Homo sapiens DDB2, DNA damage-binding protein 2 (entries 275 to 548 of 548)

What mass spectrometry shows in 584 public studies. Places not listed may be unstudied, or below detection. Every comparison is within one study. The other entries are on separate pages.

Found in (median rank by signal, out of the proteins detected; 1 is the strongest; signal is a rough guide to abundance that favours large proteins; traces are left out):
KM12 cells  no. 3600 of 6700 (1 study)
SW1463 cells  no. 4100 of 8600 (1 study)
nasal epithelium ALI culture (Homo sapiens with Severe acute respiratory syndrome coronavirus 2)  no. 2900 of 4300 (1 study)
SU.86.86 cells  no. 3900 of 7900 (1 study)
peripheral blood leukemia cells  no. 3300 of 5600 (3 studies, 2800 to 3700)
peripheral blood leukocytes  no. 2800 of 4100 (1 study)
limbal epithelial stem cells  no. 2800 of 4100 (1 study)
skin organoid epidermis  no. 3700 of 7100 (1 study)
pancreatic islets  no. 3700 of 6900 (1 study)
patient-derived glioblastoma cells  no. 2800 of 4100 (1 study)
midbrain organoids  no. 3500 of 6300 (1 study)
liver metastasis  no. 3700 of 7000 (1 study)
H1299 cells  no. 3900 of 7500 (2 studies, 3500 to 4300)
KG-1a cells  no. 3500 of 6000 (1 study)
glioblastoma cells  no. 4200 of 8700 (2 studies, 2500 to 5900)
lung  no. 4200 of 8800 (3 studies, 3500 to 4400)
articular chondrocytes  no. 3800 of 7200 (1 study)
SW1990 cells  no. 3800 of 7000 (1 study)
MelJuSo cells  no. 3700 of 6700 (1 study)
intestinal epithelial cell monolayers  no. 3400 of 5500 (1 study)
glioma stem cells  no. 4200 of 8500 (2 studies, 4000 to 4400)
osteosarcoma cells  no. 3800 of 7100 (1 study)
HEK293T cells  no. 4000 of 7800 (11 studies, middle half 3500 to 4600)
pancreatic neuroendocrine neoplasm  no. 3800 of 7000 (1 study)
esophagus  no. 3500 of 5900 (2 studies, 3200 to 3800)
JeKo-1 cells  no. 3400 of 5500 (1 study)
metastatic pancreatic ductal adenocarcinoma tumor  no. 3800 of 7000 (1 study)
craniopharyngioma  no. 3300 of 5300 (1 study)
OV81.2 cells  no. 3900 of 7200 (1 study)
breast tumor  no. 3500 of 5800 (2 studies, 2700 to 4400)
Calu-3 cells (Homo sapiens with Severe acute respiratory syndrome coronavirus 2)  no. 4000 of 7500 (2 studies, 3700 to 4300)
DAOY cells  no. 3900 of 7000 (1 study)
cultured adipocytes  no. 3600 of 6000 (1 study)
liver sinusoidal endothelial cells  no. 3900 of 6800 (1 study)
cultured cancer cells  no. 4300 of 8300 (1 study)
OCI-Ly1 cells  no. 4200 of 7900 (1 study)
SW620 cells  no. 3900 of 6800 (3 studies, 700 to 4500)
SaOS-2 cells  no. 4000 of 7000 (1 study)
MCF7 and T47D cells  no. 4100 of 7400 (1 study)
DU145 cells  no. 3700 of 6000 (1 study)
bone marrow plasma cells  no. 3400 of 4900 (2 studies, 2600 to 4100)
bone marrow mesenchymal stromal cells  no. 3700 of 5800 (1 study)
COR-L24 cells  no. 4400 of 8500 (1 study)
A549-hACE2 cells (Homo sapiens with Severe acute respiratory syndrome coronavirus 2)  no. 3900 of 6700 (1 study)
hESC-derived organoids  no. 4100 of 7200 (1 study)
hepatocytes  no. 3500 of 5200 (1 study)
A375R cells  no. 3600 of 5600 (1 study)
HPAC cells  no. 3800 of 6100 (1 study)
valve interstitial cells  no. 4200 of 7600 (1 study)
peripheral blood mononuclear cells  no. 3800 of 6300 (3 studies, 3500 to 4100)
2-cell embryo  no. 3800 of 6100 (1 study)
SK-BR-3 cells  no. 3700 of 5600 (1 study)
A549-hACE2 cells  no. 4100 of 6700 (1 study)
MDA-MB-231-LM2 cells  no. 3700 of 5600 (1 study)
THP-1 cells  no. 3900 of 6200 (6 studies, 2100 to 4900)
PC-3 cells  no. 4300 of 7500 (4 studies, 4200 to 5600)
IMR-90 cells  no. 4300 of 7500 (1 study)
LS174T cells  no. 3900 of 6000 (1 study)
MFM223 and MDA-MB-231 cells  no. 4200 of 6900 (1 study)
OV231 cells  no. 4300 of 7200 (1 study)
NCI-H2030 cells  no. 4000 of 6200 (1 study)
EBC-1 cells  no. 4300 of 7100 (1 study)
mesenchymal stem cells  no. 4300 of 7200 (2 studies, 3900 to 4700)
MEL202 R625G-DEG cells  no. 4500 of 7900 (1 study)
BJ-5ta cells  no. 4100 of 6400 (1 study)
KCNR cells  no. 4800 of 8700 (1 study)
KM12L4a cells  no. 3900 of 5600 (1 study)
Panc-1 cells  no. 4200 of 6600 (2 studies, 3100 to 5300)
pancreatic tumor  no. 4800 of 8200 (2 studies, 4300 to 5300)
HCCLM3 cells  no. 4000 of 5800 (1 study)
NCI-H1568 cells  no. 4500 of 7200 (1 study)
cholangiocytes  no. 4600 of 7500 (1 study)
MAST109 cells  no. 5100 of 8700 (1 study)
BLM cells  no. 4800 of 7700 (1 study)
H441 cells  no. 4800 of 7700 (2 studies, 4700 to 4900)
kidney  no. 4400 of 6400 (1 study)
fibroblasts  no. 4700 of 7300 (3 studies, 1700 to 5000)
ovarian tumor  no. 4800 of 7700 (2 studies, 4200 to 5400)
hepatic stellate cells  no. 4500 of 6400 (1 study)
fibroblasts (Homo sapiens with human cytomegalovirus)  no. 4500 of 6600 (1 study)
PSN1 cells  no. 5300 of 8900 (1 study)
HFFF2 cells  no. 4600 of 6700 (1 study)
SK-MEL-2 cells  no. 4600 of 6600 (1 study)
iPSC-derived neuronal cells  no. 5000 of 7600 (1 study)
fibroblasts (Homo sapiens with Murine respirovirus)  no. 4900 of 7300 (1 study)
lymphoma cell lines  no. 5500 of 9100 (1 study)
LS1034 cells  no. 5100 of 7900 (1 study)
K562 cells  no. 5000 of 7300 (5 studies, 3600 to 5200)
iPSC-derived cardiomyocytes  no. 6100 of 11000 (1 study)
head and neck squamous cell carcinoma tumor  no. 5600 of 9200 (1 study)
kidney tubular epithelial cells  no. 5600 of 9200 (1 study)
SK-N-BE(2) cells  no. 5100 of 7600 (1 study)
JJN-3 cells  no. 5500 of 8400 (1 study)
SK-MEL-28 cells  no. 6300 of 11000 (1 study)
Flp-In T-REx 293 cells  no. 5600 of 8300 (1 study)

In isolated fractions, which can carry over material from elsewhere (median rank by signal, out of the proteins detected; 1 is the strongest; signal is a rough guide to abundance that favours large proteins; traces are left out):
fibroblasts, nucleus  no. 1100 of 6600 (1 study)
fibroblasts, nucleus (Homo sapiens with Murine respirovirus)  no. 1100 of 6600 (1 study)
glioblastoma cells, mitochondria-associated membranes  no. 1300 of 7500 (1 study)
HBEC34-KT cells, culture medium  no. 1300 of 5000 (1 study)
engineered vascular tissue, ECM-enriched extract (guanidine)  no. 1600 of 7800 (1 study)
SW480 cells, culture medium  no. 1400 of 5100 (1 study)
LS1034 cells, culture medium  no. 1600 of 5700 (1 study)
A549 cells, late endosomes (Homo sapiens with Influenza A virus)  no. 2100 of 7200 (1 study)
IMR-90 cells, insoluble fraction  no. 2100 of 7300 (1 study)

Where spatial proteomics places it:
nucleus  NCI-H1568 cells, NCI-H1975 cells, NCI-H727 cells, SGBS preadipocytes
chromatin  U2OS cells, A549 cells

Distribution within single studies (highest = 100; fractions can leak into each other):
pleura cancer cell lines 100, biliary tract cancer cell lines 78, upper aerodigestive tract cancer cell lines 65, kidney cancer cell lines 63, down to prostate cancer cell lines 19
MCF7 cells 100, LCC2 cells 70, HCC70 cells 56, HCC1569 cells 41, down to SK-BR-3 cells 25
MCF7 cells 100, T47D cells 79, HCC1419 cells 50, SUM149PT cells 49, down to HCC1143 cells 35
SIG-M5 cells 100, OCI-AML5 cells 91, OCI-AML3 cells 78, ML-2 cells 70, down to HEL92.1.7 cells 3
SK-MEL-3 cells 100, G-361 cells 32, SK-MEL-1 cells 21, A375 cells 14, down to SH-4 cells 5
TALL-104 cells 100, TMD5 cells 86, COG-LL-356h cells 79, KOPN-8 cells 77, down to ALL-PO cells 29
CAL-33 cells 100, Jurkat cells 52, SK-N-AS cells 34, HEK293T cells 19
U2OS cells 100, HCT116 cells 49, HEK293T cells 15, RPE1 cells 10
HuH-6 cells 100, HepG2 cells 34, HLE cells 14, HLF cells 12, down to Huh7 cells 2
MCF7 cells 100, LPS141 cells 82, SK-MEL-147 cells 82, A431 cells 41, down to K562 cells 4
Panc 10.05 cells 100, AsPC-1 cells 93, SW1990 cells 71, HPAC cells 66, down to PANC-1 cells 29
Huh-6 cells 100, HepG2 cells 33, HLE cells 14, HLF cells 12, down to Huh7 cells 2
NCI-H23 cells culture medium 100, NCI-H1437 cells culture medium 27, NCI-H1975 cells culture medium 25
JHOC-5 cells 100, CaOV3 cells 87, A2780 cells 79, IGROV1 cells 61, down to KURAMOCHI cells 26
fractions of neural stem cells: nucleus 100, whole 21, cytosol 13

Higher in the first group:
human 1BR3-hTERT immortalized fibroblasts; 6 Gy irradiation (48 h) vs untreated, in PBRM1 knockout cells: 2.1-fold (n=2)
human A375 melanoma cells; gemcitabine (20 nM, 24 h) vs untreated: 1.6-fold (n=3)
human A375 melanoma cells; riboflavin-deficient vs 1 µM riboflavin medium, 144 h: 2.3-fold (n=5)
human A549 lung carcinoma cells (lysate); actinomycin D + nutlin-3a vs untreated: 5.9-fold (n=3)
human A549 lung adenocarcinoma cells expressing ACE2 and H2B-mRFP, infected with SARS-CoV-2; MDM2 knockout vs non-targeting control, both infected with SARS-CoV-2: 1.5-fold (n=4)
human A549 lung adenocarcinoma cells; bleomycin (60 ug/mL, 72 h) vs DMSO control: 2.7-fold (n=5)
human A549 lung carcinoma cells; cisplatin vs dimethylformamide vehicle: 2.2-fold (n=5)
human AC16 cardiomyocyte cell line cells; shRPL3 with RPL3L expression vs parental RPL3-expressing cells, both with doxycycline for 8 days: 1.6-fold (n=3)
primary B cells isolated from human peripheral blood and cultured; EBV infection (4 days) vs uninfected: 1.8-fold (n=3)
primary B cells isolated from human peripheral blood and cultured; EBV infection (7 days) vs uninfected: 2-fold (n=3)
primary B cells isolated from human peripheral blood and cultured; EBV infection (14 days) vs uninfected: 1.8-fold (n=3)
primary B cells isolated from human peripheral blood and cultured; EBV infection (28 days) vs uninfected: 1.9-fold (n=3)
chromatin fraction of human BLaER1 cells; 24 h after induction vs uninduced, both DMSO vehicle: 1.8-fold (n=3)
human HAP1 cells; NUP58 hypomorphic mutant clones vs empty vector control, both early passage: 1.3-fold (n=3)
human HEK293 cells; MRPS27 knockout vs wild type: 2.2-fold (n=4)
human HEK293T cells; chronic heat stress 39 °C for 4 days vs 37 °C, wild type: 1.6-fold (n=3)
human HEK293T cells; chronic heat stress 39 °C for 1 day vs 37 °C, Hsp90α knockout: 1.5-fold (n=3)
human HEK293T cells; chronic heat stress 39 °C for 4 days vs 37 °C, Hsp90α knockout: 1.7-fold (n=3)
human HT-1080 fibrosarcoma cells; miR-940 overexpression vs control pre-miR transfection: 1.6-fold (n=4)
human HT29 colorectal cancer cells; PHD2 and GSTP1 double knockout vs control: 2.3-fold (n=3)
proliferative early-passage human IMR90 lung fibroblasts; Inflachromene (5 days) vs untreated: 1.6-fold (n=3)
induced hepatocytes differentiated from human iPSCs in culture vs human induced pluripotent stem cells; induced hepatocytes vs iPSCs, both control: 1.8-fold (n=5)
H9 human embryonic stem cells differentiating into induced neurons by NGN2 induction; day 2 vs day 0 of neuronal differentiation: 1.7-fold (n=2)
H9 human embryonic stem cells differentiating into induced neurons by NGN2 induction; day 4 vs day 0 of neuronal differentiation: 2.3-fold (n=2)
H9 human embryonic stem cells differentiating into induced neurons by NGN2 induction; day 6 vs day 0 of neuronal differentiation: 1.4-fold (n=2)
H9 human embryonic stem cells differentiating into induced neurons by NGN2 induction; day 8 vs day 0 of neuronal differentiation: 1.3-fold (n=2)
human induced pluripotent stem cells differentiated into keratinocytes in culture; passage 0 vs day 17 of differentiation: 2-fold (n=5)
human Ff-I01 iPSCs differentiated into hepatocyte-like cells in 2D culture; day 9 of differentiation vs day 0 iPSCs: 1.4-fold (n=3)
human MCF7 breast cancer cells; STARD7 shRNA knockdown vs control shRNA: 2-fold (n=3)
human MDA-MB-231 triple-negative breast cancer cells; radioresistant vs parental (radiosensitive): 2.3-fold (n=3)
human MEL202 uveal melanoma cells with SF3B1 R625G mutation; talazoparib (50 nM, 48 h) vs DMSO: 2.1-fold (n=3)
human MEL202 R625G-DEG (SF3B1 revertant, degron knock-in) uveal melanoma cells; talazoparib (50 nM, 48 h) vs DMSO: 2.3-fold (n=2)
human MM.1S multiple myeloma cells; E14 (1 µM, 18 h) vs DMSO: 1.7-fold (n=4)
human primary myoblasts from quadriceps muscle; Zika virus Pf13 (48 h) vs mock-infected: quantified only in Pf13 48 h (n=3)
primary human myotubes differentiated in culture from skeletal muscle myoblasts in serum-free medium; day 10 vs day 1 of differentiation, without IGF1: 1.8-fold (n=4)
human SH-SY5Y neuroblastoma cells; FT671 vs DMSO, undifferentiated: 3.9-fold (n=3)
human SH-SY5Y neuroblastoma cells; retinoic acid in 10% FBS for 6 days vs undifferentiated: 2.2-fold (n=3)
human SH-SY5Y neuroblastoma cells; retinoic acid then retinoic acid plus TPA in 10% FBS for 6 days vs undifferentiated: 5-fold (n=3)
human THP-1 cells; DYRK1A inhibitor SM13797 (24 h) vs DMSO: 1.4-fold (n=3)
human naive pluripotent stem cells differentiated in 2D culture toward trophectoderm; 2% DMSO vs N2B27 medium without DMSO: 1.7-fold
human U251 glioblastoma cells; 10 µM L41 (72 h) vs untreated: 1.9-fold (n=3)
human U251 glioblastoma cells; 10 µM ALGERNON (72 h) vs untreated: 1.8-fold (n=3)
human U2OS osteosarcoma cells; Nutlin-3a (24 h) vs DMSO, in parental cells: 1.7-fold (n=10)

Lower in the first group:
human 22Rv1 prostate cancer cells vs human RWPE-1 benign prostate epithelial cells; 22Rv1 prostate cancer cells vs benign RWPE-1 cells, both in MEM: 2.8-fold (n=3)
human A549 lung adenocarcinoma cells; dexamethasone (1 µM, 48 h) vs untreated: 1.6-fold (n=4)
human A549 lung carcinoma cells; PRDX6 knockdown vs control siRNA, both with 4 Gy ionizing radiation: 2.3-fold (n=3)
primary B cells isolated from human peripheral blood and cultured; EBV infection (2 days) vs uninfected: 1.4-fold (n=3)
primary normal human bronchial epithelial cells (NHBE) grown in culture; SARS-CoV infection vs mock, both vehicle-treated: 1.7-fold (n=6)
human BT474 breast cancer cells; 20 µM E2 vs untreated: 1.7-fold (n=4)
10-week cortical organoids differentiated from human induced pluripotent stem cells vs human induced pluripotent stem cells (UCLiOO017-A-1 line); cortical organoids (IDMA medium) vs undifferentiated iPSCs: quantified only in iPSC (n=3)
cultured human cells; STM METTL3 inhibitor vs DMSO: 1.4-fold (n=4)
conditioned medium of human DiFi colorectal cancer cells; 3D bioreactor vs 2D plate culture, exomeres: 4.5-fold (n=3)
pan-cytokeratin-positive keratinocytes laser-microdissected from FFPE skin biopsies of people; toxic epidermal necrolysis vs healthy skin: 1.7-fold (n=5)
esophageal biopsies from humans; Barrett's esophagus vs normal esophagus: 1.7-fold (n=5)
human EW-7 Ewing sarcoma cells with doxycycline-inducible EWSR1-FLI1 shRNA; doxycycline-induced EWSR1-FLI1 knockdown vs untreated: 1.8-fold (n=3)
laser-microdissected epithelial cells from human fallopian tube lesions and high-grade serous carcinoma; STIL vs FOXJ1-negative epithelium: 2.2-fold (n=8)
laser-microdissected epithelial cells from human fallopian tube lesions and high-grade serous carcinoma; p53 signature vs FOXJ1-negative epithelium: 2.1-fold (n=5)
laser-microdissected epithelial cells from human fallopian tube lesions and high-grade serous carcinoma; invasive carcinoma vs FOXJ1-negative epithelium: 2.3-fold (n=6)
human gingival fibroblasts cultured in vitro; HSV-1 infection 48 h vs 0 h: 1.6-fold (n=3)
human gingival fibroblasts cultured in vitro; HSV-1 infection 72 h vs 0 h: 1.6-fold (n=3)
patient-derived GNS166 glioma stem cells cultured as adherent neural stem cell cultures; 5 µM FRB44 vs untreated: 1.7-fold (n=4)
human HCC827 lung adenocarcinoma cells; gefitinib-resistant HCC827/GR vs parental HCC827: 440-fold (n=3)
human HCT116 cells with auxin-inducible degron-tagged UPF1; auxin-induced UPF1 depletion (24 h) vs DMSO: 1.6-fold (n=4)
human FreeStyle 293-F (HEK293) suspension cells; AAV5 triple transfection (72 h) vs mock transfection: 1.9-fold (n=3)
human Flp-In T-REx HEK293 cells inducibly expressing V5-FLAG-tagged GCase or empty vector; L444P GCase overexpression vs empty vector: 1.4-fold (n=2)
human HEK293T cells; MLN4924 (2 µM, 24 h) vs DMSO: 1.5-fold (n=3)
human HEK293T cells; NDUFB10 knockout vs wild type: 1.7-fold (n=3)
human HEK293T cells; TIMMDC1 knockout vs wild type: 1.9-fold (n=3)
human embryonic stem cell-derived skeletal muscle myotubes (GENEA016 line) differentiated in culture; testosterone, follistatin and myokine cocktail combined vs untreated: 1.9-fold (n=3)
human embryonic stem cell-derived skeletal muscle myotubes (GENEA016 line) differentiated in culture; follistatin vs untreated: 2.8-fold (n=3)
human HMC3 microglial cells; Torin2 (24 h) vs DMSO: 1.6-fold (n=3)
human HT-1080 cells; PSTK knockout vs wild type, both treated with BSO: 2-fold (n=5)
H9 human embryonic stem cells differentiating into induced neurons by NGN2 induction; day 1 vs day 0 of neuronal differentiation: 1.3-fold (n=2)
human iPSC-derived cells carrying doxycycline-inducible NGN2, cultured feeder-free; day 7 of neuronal induction vs undifferentiated iPSCs: quantified only in iPSC (n=3)
human iPSC-derived cells carrying doxycycline-inducible NGN2, cultured feeder-free; day 14 of neuronal induction vs undifferentiated iPSCs: quantified only in iPSC (n=3)
human induced pluripotent stem cells 201B7 vs human dermal fibroblasts HDF1388 in culture; iPSC 201B7 vs parental dermal fibroblasts: 1.5-fold (n=3)
laser-microdissected inner epidermis (excluding stratum corneum) of human skin biopsies; lesional vs non-lesional skin of psoriasis patients: 1.7-fold (n=8)
laser-microdissected inner epidermis (excluding stratum corneum) of human skin biopsies; lesional psoriasis skin vs healthy control skin: 1.8-fold (n=8)
human Ff-I01 iPSCs differentiated into hepatocyte-like cells in 2D culture; day 13 of differentiation vs day 0 iPSCs: 2.1-fold (n=3)
human jejunal enteroids derived from adult stem cells; basal-out suspension culture vs Matrigel culture, both in differentiation medium for 6 days: 2.4-fold (n=4)
fresh-frozen tumour tissue from patients with liver or bile duct cancers; hepatocellular carcinoma vs intrahepatic cholangiocarcinoma on normal liver: 6.2-fold (n=6)
human LNCaP prostate cancer cells vs human RWPE-1 benign prostate epithelial cells; LNCaP prostate cancer cells vs benign RWPE-1 cells, both in MEM: 2-fold (n=3)
human LNCaP cells grown in charcoal-stripped serum medium; 10 nM R1881 vs ethanol vehicle: 3.8-fold (n=3)
human MDA-MB-231 breast cancer cells; palbociclib (7 days) vs DMSO, in serum-containing medium: 1.8-fold (n=2)
human MDA-MB-231 breast cancer cells; palbociclib (7 days) vs DMSO, serum-free medium for the last 24 h: 2.1-fold (n=3)
human MKL-1 Merkel cell carcinoma cells; TA shRNA knockdown vs wild type (10 days): 1.9-fold (n=3)
primary human myotubes differentiated in culture from skeletal muscle myoblasts in serum-free medium; IGF1 supplementation vs none, day 7 of differentiation: 1.5-fold (n=4)
primary human myotubes differentiated in culture from skeletal muscle myoblasts in serum-free medium; IGF1 supplementation vs none, day 9 of differentiation: 1.5-fold (n=4)
primary human myotubes differentiated in culture from skeletal muscle myoblasts in serum-free medium; IGF1 supplementation vs none, day 10 of differentiation: 1.6-fold (n=4)
human OCI-Ly18 diffuse large B cell lymphoma cells; DOT1L inhibitor plus EZH2 inhibitor vs DMSO: 1.6-fold (n=4)
human PC3 prostate cancer cells vs human RWPE-1 benign prostate epithelial cells; PC3 prostate cancer cells vs benign RWPE-1 cells, both in MEM: 4.3-fold (n=3)
human ReNcell neural stem cells differentiated into neurons; day 8 vs day 0 of neuronal induction, 3D culture: 1.6-fold (n=2)
human ReNcell neural stem cells differentiated into neurons; day 18 vs day 0 of neuronal induction, 3D culture: 1.9-fold (n=2)
in vitro differentiated human SGBS adipocytes; 10 µM TBBPS vs DMSO (8 days): 1.6-fold (n=4)
in vitro stimulated primary human T cells; chronic vs acute stimulation at day 6: 1.7-fold (n=3)
in vitro stimulated primary human T cells; chronic vs acute stimulation at day 8: 1.5-fold (n=3)
human THP-1 cells; Semliki Forest virus infection vs mock: 1.7-fold (n=4)
human UM-Chor1 chordoma cells expressing Cas9; TBXT-inhibiting DARPin D4 vs control DARPin E3_5, both with non-targeting sgRNA: 1.9-fold (n=3)
human UM-Chor1 chordoma cells expressing Cas9; TBXT-inhibiting DARPin D4 vs control DARPin E3_5, both with IGFBP3 knockout: 2-fold (n=3)
human VCaP prostate cancer cells after 2 days in hormone-deprived medium; 1 nM R1881 for 28 h vs DMSO: 1.5-fold (n=3)
tissue-engineered human veins; reconditioning with whole blood vs decellularized: 1.6-fold (n=15)
human WaGa Merkel cell carcinoma cells; TA shRNA knockdown vs no knockdown, both with doxycycline for 9 days: 2.4-fold (n=3)
human WaGa Merkel cell carcinoma cells; TA shRNA knockdown vs wild type (10 days): 2.1-fold (n=3)
human WI-38 fibroblast cells; aging vs control: 1.6-fold

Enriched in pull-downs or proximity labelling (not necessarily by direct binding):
biotinylated DNA pull-downs from nuclear extracts of human glioblastoma stem cells; IQGAP3 promoter region 1 DNA pull-down vs control pull-down: 29-fold (n=2)
biotinylated DNA pull-downs from nuclear extracts of human glioblastoma stem cells; IQGAP3 promoter region 2 DNA pull-down vs control pull-down: 30-fold (n=2)
human 293T cells; organic solvent extraction followed by Ti4+-IMAC capture vs total cell lysate: quantified only in Ti4+-IMAC capture (n=3)
streptavidin-bead pull-downs from human HEK293T cell lysate; nucleosome pull-down vs empty beads: quantified only in nucleosome (n=3)
streptavidin-bead pull-downs from human HEK293T cell lysate; chromatosome (unmodified H1.2) pull-down vs empty beads: quantified only in chromatosome unmodified (n=3)
anti-His pull-downs from human HEK293T Flp-In T-REx cells after DSP cross-linking and digitonin lysis; AFG3L2 E408Q-His pull-down vs cells without His-tagged bait: 2.4-fold (n=4)
lysates of interferon-treated, differentiated HBV-replicating HepG2H1.3 cells, pulled down with streptavidin beads; single-stranded DNA oligomer 035 pull-down vs beads only: 6.9-fold (n=4)
lysates of interferon-treated, differentiated HBV-replicating HepG2H1.3 cells, pulled down with streptavidin beads; double-stranded DNA oligomer 033 pull-down vs beads only: 8.4-fold (n=4)
lysates of interferon-treated, differentiated HBV-replicating HepG2H1.3 cells, pulled down with streptavidin beads; double-stranded DNA oligomer 034 pull-down vs beads only: 14-fold (n=4)
anti-FLAG pull-downs from human HKE3 colorectal cancer cells; FLAG-PRKD1 pull-down vs empty vector pull-down: 4.2-fold (n=6)
primary high-grade serous ovarian cancer cells derived from patient ascites and cultured ex vivo; 3D spheres enriched for cancer stem cells vs adherent 2D culture: 1.8-fold (n=10)
streptavidin pull-downs of biotinylated proteins from human RPE1 cells stably expressing mCherry-p62; miniTurbo-mCherry-p62 proximity labelling vs mCherry-p62 without miniTurbo: 2.5-fold (n=4)
anti-HA pull-downs from human SH-SY5Y neuroblastoma cell lysates; HA-Ub-PA probe pull-down vs no-probe control: 3-fold (n=2)
nucleic acid affinity pull-downs from lysates of human THP-1 cells; double-stranded ISD vs single-stranded ISD DNA: 4.2-fold (n=3)
EdU-labelled nascent chromatin captured by iPOC from human U2OS cells; EdU-labelled nascent chromatin capture vs no-EdU control: 3-fold (n=6)

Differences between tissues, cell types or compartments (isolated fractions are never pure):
Homo sapiens A549 cells; late vs early endosomes, infected without amphotericin B: 2-fold higher (n=3)
Homo sapiens; blood outgrowth endothelial cells vs umbilical vein endothelial cells, both untreated: 1.6-fold lower (n=3)
Homo sapiens CD4+ T cells; nucleus vs cytosol, resting cells: 6.5-fold higher (n=3)
conditioned medium of human DiFi colorectal cancer cells; exomeres vs extracellular vesicle pellet, 2D culture: 10-fold higher (n=3)
laser-microdissected epithelial cells from human fallopian tube lesions and high-grade serous carcinoma; FOXJ1-positive vs FOXJ1-negative epithelium: 1.7-fold lower (n=25)
Homo sapiens foreskin fibroblasts; nuclear vs cytoplasmic fraction, mock-infected: 2.2-fold lower (n=3)
Homo sapiens; immortalized HCMEC/D3 cells vs primary HBMVEC: 6.6-fold lower (n=3)
Homo sapiens; HCT116 vs HCT15 cells, both with BSA vehicle: 2.9-fold higher (n=6)
Homo sapiens HEK293F cells; nuclear fraction vs cytoplasmic fraction: 2-fold higher (n=4)
Homo sapiens; HepG2 cells vs PH5CH hepatocytes: 3.6-fold higher (n=3)
extracellular vesicles from conditioned medium of human Jurkat cells; 100,000 g pellet vs 10,000 g pellet: quantified only in 100K pellet (n=3)
Homo sapiens; KURAMOCHI vs OVSAHO cells: 3.4-fold lower (n=6)
Homo sapiens; KURAMOCHI vs CAOV3 cells: 3.4-fold lower (n=6)
Homo sapiens; MCF-7 vs HEK293 cells: 2.8-fold higher (n=3)
human neural stem cells; nucleus vs whole cell input: 3.9-fold higher (n=4)
human neural stem cells; nucleus vs cytosol: 6.6-fold higher (n=4)
Homo sapiens; regulatory T cells vs conventional CD4+ T cells: 1.8-fold higher (n=3)
Homo sapiens; skull vs pelvis: 1.7-fold higher (n=15)

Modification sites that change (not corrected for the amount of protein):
S24 phosphorylation (Q92466): human HepG2 cells; 10% serum (10 min) vs untreated: 2-fold lower (n=4)
S24 phosphorylation (Q92466): differentiated human SGBS adipocytes at day 12 vs human SGBS preadipocytes; differentiated adipocytes (solvent) vs preadipocytes: 2.8-fold higher (n=4)
S24 phosphorylation (Q92466): human U2OS cells; roscovitine (10 µM, 48 h) vs DMSO: 1.6-fold higher (n=3)
S26 phosphorylation (Q92466): human HMEC-1 microvascular endothelial cells; cardiac progenitor cell EVs (30 min) vs PBS: 2.1-fold higher (n=3)
S26 phosphorylation (Q92466): human OVCAR-8 ovarian cancer cells; brigatinib (2.5 µM, 24 h) vs untreated: 1.6-fold higher (n=3)
S26 phosphorylation (Q92466): human retinal pigment epithelial cells; okadaic acid vs untreated: 1.5-fold lower (n=3)
S26 phosphorylation (Q92466): human RPE1 epithelial cells; DYRK1B-SFB overexpression (doxycycline, 36 h) vs DYRK1B control line: 1.4-fold lower (n=2)
S26 phosphorylation (Q92466): human RPE-1 retinal pigment epithelial cells; DYRK1A(WT)-SFB overexpression vs parental: 1.3-fold lower (n=4)
S26 phosphorylation (Q92466): differentiated human SGBS adipocytes at day 12; 2 µM rosiglitazone vs solvent control: 1.7-fold lower (n=4)
S26 phosphorylation (Q92466): differentiated human SGBS adipocytes at day 12 vs human SGBS preadipocytes; differentiated adipocytes (solvent) vs preadipocytes: 2.5-fold higher (n=4)
S26 phosphorylation (Q92466): human SW837 colorectal cancer cells; MRTX1257 (24 h) vs DMSO: 1.4-fold higher (n=4)
S26 phosphorylation (Q92466): human SW837 colorectal cancer cells; MRTX1257 (72 h) vs DMSO: 1.7-fold higher (n=4)
S26 phosphorylation (Q92466): human U251 glioblastoma cells; 10 µM L41 (72 h) vs untreated: 1.6-fold higher (n=4)
S26 phosphorylation (Q92466): human U2OS cells; SP600125 (10 µM, 48 h) vs DMSO: 1.4-fold higher (n=3)
S26 phosphorylation (Q92466): human U2OS cells; roscovitine (10 µM, 48 h) vs DMSO: 1.5-fold higher (n=3)
S82 phosphorylation (Q92466): human HaCaT cells; 10% serum (10 min) vs untreated: 2.5-fold lower (n=4)